Title: Zinc finger CCCH domain-containing protein 13 (ZC3H13), Homo sapiens (entries 1 to 239 of 717)

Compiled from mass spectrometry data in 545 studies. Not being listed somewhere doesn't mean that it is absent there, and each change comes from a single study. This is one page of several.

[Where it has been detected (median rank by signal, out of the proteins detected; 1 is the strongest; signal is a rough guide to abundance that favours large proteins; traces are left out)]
embryoid bodies: no. 560 of 7200 (1 study)
patient-derived glioblastoma cells: no. 540 of 4100 (1 study)
IMR-32 cells: no. 580 of 3200 (1 study)
T2 cells: no. 720 of 4700 (1 study)
KBM-7 cells: no. 920 of 7500 (1 study)
hair shaft: no. 240 of 440 (1 study)
OCI-Ly1 cells: no. 1100 of 7900 (1 study)
JJN-3 cells: no. 1100 of 8400 (1 study)
HD-MB03 cells: no. 820 of 4300 (2 studies, 670 to 970)
iPSC-derived retinal pigment epithelium: no. 1100 of 7600 (1 study)
acute myeloid leukemia cells: no. 860 of 4300 (1 study)
Flp-In T-REx 293 cells: no. 1200 of 8300 (1 study)
iPSC-derived neural cells: no. 1300 of 8300 (1 study)
MEL202 R625G-DEG cells: no. 1300 of 7900 (1 study)
Huh7 xenograft tumor (Homo sapiens with Mus musculus): no. 1000 of 4400 (1 study)
K029A cells: no. 1300 of 6600 (1 study)
foreskin fibroblasts: no. 1400 of 7200 (1 study)
MAST109 cells: no. 1600 of 8700 (1 study)
DAOY cells: no. 1400 of 7000 (1 study)
fibroblasts (Homo sapiens with Murine respirovirus): no. 1500 of 7300 (1 study)
N/TERT-1 keratinocytes: no. 1500 of 6900 (1 study)
T-ALL cells: no. 1200 of 4800 (2 studies, 1200 to 1300)
NALM-6 cells: no. 1600 of 8100 (1 study)
NCI-H929 cells: no. 1700 of 8500 (1 study)
saliva: no. 600 of 1000 (1 study)
Mast97 cells: no. 1700 of 8700 (1 study)
VCaP cells: no. 1600 of 7100 (1 study)
KCNR cells: no. 1900 of 8700 (1 study)
OV231 cells: no. 1800 of 7200 (1 study)
TEX cells: no. 1700 of 6800 (1 study)
MOLT-4 cells: no. 1600 of 5600 (2 studies, 890 to 2300)
BT-549 cells: no. 1800 of 7000 (3 studies, 1200 to 2200)
HEK293T cells (Homo sapiens with Severe acute respiratory syndrome coronavirus 2): no. 1600 of 5200 (1 study)
RC-K8 cells: no. 1900 of 7800 (1 study)
iPSC-derived neuronal cells: no. 1900 of 7600 (1 study)
NCI-H1568 cells: no. 1900 of 7200 (1 study)
BT-20 cells: no. 2000 of 8100 (1 study)
LM2 cells: no. 1900 of 7400 (1 study)
451Lu cells: no. 1400 of 4000 (1 study)
Huh7 cells (Homo sapiens with Severe acute respiratory syndrome coronavirus 2): no. 2000 of 7600 (1 study)
SK-MEL-28 cells: no. 2500 of 11000 (1 study)
spleen: no. 1400 of 3200 (1 study)
293T cells: no. 2100 of 7600 (1 study)
293T cells (Homo sapiens with Severe acute respiratory syndrome coronavirus 2): no. 2200 of 7600 (1 study)
Hep3B2.1-7 cells: no. 2000 of 6600 (1 study)
tumor: no. 2000 of 6200 (1 study)
SNU-423 cells: no. 2100 of 6600 (1 study)
CD34+ hematopoietic stem/progenitor cells: no. 2200 of 7000 (1 study)
Burkitt lymphoma tumor: no. 1800 of 4900 (1 study)
pericytes (Homo sapiens with Severe acute respiratory syndrome coronavirus 2): no. 2100 of 6500 (1 study)
CD4+ T cells: no. 2300 of 7700 (2 studies, 1400 to 3200)
D283 Med cells: no. 2600 of 9600 (1 study)
PEO1 cells: no. 2100 of 6300 (1 study)
embryonic stem cells: no. 2300 of 7200 (5 studies, 1800 to 4800)
vertebra bone marrow: no. 2000 of 5400 (1 study)
ARPE-19 cells: no. 2500 of 8300 (1 study)
WM239A cells: no. 2300 of 7200 (1 study)
kidney tubular epithelial cells: no. 2700 of 9200 (1 study)
MIA PaCa-2 cells: no. 2200 of 6500 (6 studies, 2000 to 4100)
A-498 cells: no. 2400 of 7400 (1 study)
HT-1080 cells: no. 2500 of 8200 (1 study)
SU.86.86 cells: no. 2500 of 7900 (1 study)
DKFZ-BT40 cells: no. 2100 of 5600 (1 study)
Huh7 cells (Homo sapiens with MERS coronavirus): no. 2300 of 6900 (1 study)
breast: no. 2200 of 5900 (1 study)
U1 cells (Homo sapiens with Human immunodeficiency virus 1): no. 2300 of 6400 (1 study)
pericytes (Homo sapiens with Human immunodeficiency virus 1 with Severe acute respiratory syndrome coronavirus 2): no. 2300 of 6500 (1 study)
OCI cells: no. 1500 of 2900 (1 study)
SK-N-BE(2) cells: no. 2100 of 5600 (1 study)
pleura: no. 2100 of 5500 (1 study)
BE(2)-C cells: no. 2100 of 5400 (2 studies, 780 to 3500)
SUM159PT cells: no. 2300 of 6400 (3 studies, 1600 to 2500)
Ramos cells: no. 2100 of 5400 (4 studies, 1400 to 3500)
KYSE-270 cells: no. 2600 of 8300 (1 study)
SEM cells: no. 2600 of 8100 (1 study)
A2780 cells: no. 2500 of 7600 (2 studies, 1200 to 3900)
AGS cells: no. 2300 of 6400 (2 studies, 1300 to 3300)
U937 cells: no. 2300 of 6100 (4 studies, 1900 to 2800)
HaCaT cells (Homo sapiens with Human alphaherpesvirus 1): no. 2200 of 5800 (1 study)
fibroblasts (Homo sapiens with Human betaherpesvirus 5): no. 2400 of 6900 (1 study)
pelvis bone marrow: no. 2200 of 5500 (1 study)
proximal tubular epithelial cells: no. 2300 of 6400 (1 study)
HFFF-TERT fibroblasts (Homo sapiens with human cytomegalovirus): no. 2500 of 7300 (1 study)
mesenchymal stem cells: no. 2500 of 6900 (2 studies, 2100 to 2800)
A673 cells: no. 2300 of 5900 (2 studies, 770 to 3800)
A549-ACE2 cells: no. 2300 of 6000 (2 studies, 1200 to 3400)
TIG-3 cells: no. 2400 of 6700 (1 study)
neural progenitor cells: no. 2600 of 7300 (3 studies, 2400 to 2800)
Ishikawa cells: no. 2500 of 6800 (1 study)
SK-N-BE(2) cells (Homo sapiens with Human alphaherpesvirus 3): no. 2300 of 5600 (1 study)
A431 cells: no. 2700 of 8000 (2 studies, 1700 to 3800)
1BR3-hTERT cells: no. 2600 of 7400 (1 study)
peripheral blood mononuclear cells: no. 2400 of 5900 (3 studies, 1900 to 2900)
A549-ACE2 cells (Homo sapiens with Severe acute respiratory syndrome coronavirus 2): no. 2400 of 6000 (2 studies, 1200 to 3500)
SW1463 cells: no. 2800 of 8600 (1 study)
T-REx-293 cells: no. 2900 of 8900 (1 study)
skin tumor: no. 2500 of 6500 (1 study)
RS4;11 cells: no. 2300 of 5800 (1 study)
LS180 cells: no. 3200 of 11000 (1 study)
SH-SY5Y cells: no. 2700 of 7500 (12 studies, middle half 2000 to 3400)
urothelial cells: no. 2700 of 7500 (1 study)
hESC-derived organoids: no. 2600 of 7200 (1 study)
OVCAR-3 cells: no. 2900 of 8700 (2 studies, 2200 to 3600)
MD55A3 cells: no. 2700 of 7700 (1 study)
urothelial cells (Homo sapiens with BK polyomavirus): no. 2700 of 7500 (1 study)
pancreatic neuroendocrine neoplasm: no. 2600 of 7000 (1 study)
thymus: no. 1700 of 3100 (1 study)
induced pluripotent stem cells: no. 2800 of 7700 (12 studies, middle half 2400 to 3300)
renal proximal tubular epithelial cells (Homo sapiens with BK polyomavirus): no. 2700 of 7500 (1 study)
MDA-MB-231 cells: no. 2500 of 6400 (14 studies, middle half 2300 to 3900)
A549 cells (Homo sapiens with Influenza A virus): no. 2900 of 8600 (3 studies, 1300 to 3400)
fibroblasts: no. 2700 of 7300 (3 studies, 1500 to 3400)
LP-1 cells: no. 2900 of 8100 (1 study)
iPSC-derived microglia: no. 2600 of 6500 (1 study)
renal proximal tubular epithelial cells: no. 2800 of 7500 (1 study)
astrocytes (Homo sapiens with Human immunodeficiency virus 1 with Severe acute respiratory syndrome coronavirus 2): no. 2400 of 5600 (1 study)
AML cells: no. 2400 of 5700 (2 studies, 2000 to 2900)
prostate cancer cells: no. 3000 of 8400 (2 studies, 2700 to 3200)
MDA-MB-231-LM2 cells: no. 2400 of 5600 (1 study)
cancer cell lines: no. 2700 of 6900 (2 studies, 1100 to 4400)
SK-MEL-239 cells: no. 2200 of 4700 (1 study)
HFFF-TERT fibroblasts (Homo sapiens with Human betaherpesvirus 5): no. 2700 of 7000 (2 studies, 2300 to 3200)
THP-1 macrophages (Homo sapiens with Vaccinia virus): no. 2800 of 7200 (1 study)
stem cell-derived cerebral organoids: no. 2400 of 5600 (1 study)
SNU-C5 cells (Homo sapiens with Escherichia coli): no. 3100 of 9100 (1 study)
pancreatic cancer cells: no. 2600 of 6300 (3 studies, 2400 to 3800)
NB4 cells: no. 2600 of 6000 (1 study)
medulloblastoma tumor: no. 3000 of 8300 (1 study)
THP-1 cells: no. 2600 of 6100 (10 studies, middle half 2000 to 2900)
Huh7 cells: no. 2900 of 7500 (8 studies, middle half 2600 to 3600)
VL-17A cells: no. 2600 of 6100 (1 study)
OVCAR-8 cells: no. 2700 of 6300 (2 studies, 1700 to 3600)
Huh7 cells (Homo sapiens with SARS coronavirus): no. 2700 of 6500 (1 study)
CD4+ CAR-T cells: no. 2400 of 5100 (1 study)
AML blasts: no. 2600 of 5800 (2 studies, 2400 to 2700)
PLB-985 cells: no. 2600 of 5900 (1 study)
HEL92.1.7 cells: no. 2600 of 5800 (1 study)
QBI-293 cells: no. 2800 of 7000 (1 study)
DKFZ-BT66 cells: no. 2600 of 5700 (1 study)
midbrain organoids: no. 2700 of 6300 (1 study)
UT-7 cells: no. 2600 of 5900 (1 study)
OCI-AML2 cells: no. 2200 of 4400 (2 studies, 1800 to 2700)
Caco-2 cells: no. 2900 of 7100 (2 studies, 2300 to 3400)
Hs 578T cells: no. 2600 of 5800 (1 study)
colon organoids: no. 2900 of 7500 (1 study)
OCI-AML3 cells: no. 2300 of 4500 (2 studies, 1500 to 3100)
SNU-C5 cells: no. 3100 of 8000 (1 study)
lung: no. 3400 of 9800 (2 studies, 2500 to 4300)
HFFF2 cells (Homo sapiens with Human betaherpesvirus 5): no. 2800 of 6800 (1 study)
HEK293 cells: no. 2900 of 7100 (27 studies, middle half 2200 to 3600)
NBL-S cells: no. 2200 of 3900 (1 study)
HAP1 cells: no. 2900 of 7100 (11 studies, middle half 1900 to 3400)
induced neurons: no. 3000 of 7600 (3 studies, 1500 to 4600)
KG-1 cells: no. 2700 of 6000 (1 study)
Merkel cell carcinoma xenograft tumor (Homo sapiens with Mus musculus): no. 3600 of 11000 (1 study)
trophectoderm-like cells: no. 3200 of 8600 (1 study)
astrocytes (Homo sapiens with Severe acute respiratory syndrome coronavirus 2): no. 2600 of 5600 (1 study)
lymphoma cell lines: no. 3300 of 9100 (1 study)
pericytes: no. 2800 of 6500 (1 study)
breast tumor: no. 2600 of 5700 (2 studies, 1400 to 3900)
SET-2 cells: no. 2700 of 5900 (1 study)
bone marrow plasma cells: no. 2700 of 5900 (1 study)
PL-21 cells: no. 2700 of 5700 (1 study)
A375 cells: no. 2800 of 6400 (8 studies, middle half 2700 to 3500)
MOLM-13 cells: no. 3100 of 7600 (2 studies, 2600 to 3600)
1321N1 cells: no. 3700 of 11000 (1 study)
K562 cells: no. 3000 of 6900 (16 studies, middle half 1900 to 3400)
LNCaP AI cells: no. 2900 of 6700 (1 study)
SD-1 cells: no. 2700 of 5700 (1 study)
RKO cells: no. 3000 of 7100 (4 studies, 1100 to 4400)
medulloblastoma: no. 3200 of 7700 (2 studies, 3000 to 3300)
valve interstitial cells: no. 3100 of 7600 (1 study)
OV81.2 cells: no. 3100 of 7200 (1 study)
HPAC cells: no. 2800 of 6100 (1 study)
Flp-In 293 cells: no. 3200 of 7700 (1 study)
pancreas: no. 2900 of 6200 (1 study)
T47D cells: no. 2900 of 6200 (2 studies, 2600 to 3100)
UM-UC-3 cells: no. 2600 of 5200 (1 study)
KM12L4a cells: no. 2700 of 5600 (1 study)
Ewing sarcoma cells: no. 3100 of 7300 (1 study)
SW1990 cells: no. 3100 of 7000 (1 study)
ERα-CALUX cells: no. 2500 of 4700 (1 study)
KG-1a cells: no. 2800 of 6000 (1 study)
A549 cells (Homo sapiens with Influenza B virus): no. 2700 of 5300 (1 study)
ME-1 cells: no. 2800 of 5800 (1 study)
RCC4 cells: no. 2900 of 6300 (1 study)
neurons: no. 2800 of 5800 (1 study)
glioma stem cells: no. 3400 of 8500 (2 studies, 3300 to 3400)
HCT116 cells: no. 3000 of 6500 (18 studies, middle half 2400 to 3300)
SK-BR-3 cells: no. 2800 of 5700 (2 studies, 2400 to 3100)
BeWo b30 cells: no. 2300 of 4000 (1 study)
MDA-MB-468 cells: no. 3400 of 8200 (2 studies, 3000 to 3700)
EOL-1 cells: no. 2800 of 5900 (1 study)
AsPC-1 cells: no. 3000 of 6700 (1 study)
EA.hy926 cells: no. 3300 of 7900 (2 studies, 2900 to 3700)
SIG-M5 cells: no. 2900 of 5800 (1 study)
GSC456 glioblastoma stem cells: no. 3100 of 7000 (1 study)
MM.1S cells: no. 2900 of 5900 (3 studies, 2700 to 3100)
iPSC-derived astrocytes (Homo sapiens with JC polyomavirus): no. 3300 of 7600 (1 study)
TT cells: no. 3400 of 8100 (1 study)
iPSC-derived cardioids: no. 2600 of 4600 (1 study)
HEK293T cells: no. 3000 of 6300 (28 studies, middle half 2000 to 3500)
SW480 cells: no. 3300 of 7400 (6 studies, 1600 to 4600)
OPM-2 cells: no. 3400 of 8100 (1 study)
Calu-3 cells: no. 3300 of 7400 (1 study)
THP-1 macrophages: no. 2800 of 5200 (4 studies, 540 to 3300)
MelJuSo cells: no. 3100 of 6700 (1 study)
U2OS cells: no. 3300 of 7400 (9 studies, middle half 2400 to 3800)
BT-474 cells: no. 3400 of 7700 (2 studies, 2600 to 4100)
AMO-1 cells: no. 2800 of 5300 (1 study)
NB1 cells: no. 3500 of 8300 (2 studies, 2900 to 4100)
naive pluripotent stem cells: no. 2500 of 4300 (1 study)
double-positive cells: no. 2900 of 5800 (1 study)
kidney organoids: no. 2500 of 4200 (1 study)
OCI-AML5 cells: no. 3000 of 5900 (1 study)
memory T cells: no. 2900 of 5500 (1 study)
glioblastoma cells: no. 3300 of 7200 (1 study)
MM6 cells: no. 3000 of 5900 (1 study)
SK-OV-3 cells: no. 2500 of 3900 (1 study)
Calu-3 cells (Homo sapiens with Severe acute respiratory syndrome coronavirus 2): no. 3400 of 7400 (2 studies, 3200 to 3600)
pluripotent stem cell-derived neurons: no. 2500 of 4100 (1 study)
Kasumi-1 cells: no. 2700 of 4500 (3 studies, 2400 to 3000)
PSN1 cells: no. 3800 of 8900 (1 study)
choroid plexus organoids: no. 3200 of 6300 (1 study)
pluripotent stem cells: no. 3000 of 5600 (1 study)
Mono-Mac-6 cells: no. 3100 of 6000 (1 study)
U-87 MG cells: no. 3000 of 5400 (2 studies, 1200 to 4800)
LPS141 cells: no. 3300 of 6600 (1 study)
H9 embryonic stem cells: no. 2700 of 4600 (1 study)
SKM-1 cells: no. 3100 of 6000 (1 study)
hTERT RPE-1 cells: no. 3600 of 7800 (2 studies, 2600 to 4500)
gastric cancer cell lines: no. 3500 of 7500 (1 study)
Ewing sarcoma xenograft tumors (Homo sapiens with Mus musculus): no. 3000 of 5600 (1 study)
astrocytes: no. 3000 of 5600 (1 study)
HUVEC: no. 3800 of 8500 (3 studies, 3600 to 5000)
MV4-11 cells: no. 3400 of 6700 (5 studies, 2700 to 4100)
KM12SM cells: no. 3400 of 6700 (1 study)
HepG2 cells: no. 3600 of 7800 (12 studies, middle half 3200 to 4400)
SW620 cells: no. 3400 of 6800 (3 studies, 3200 to 4500)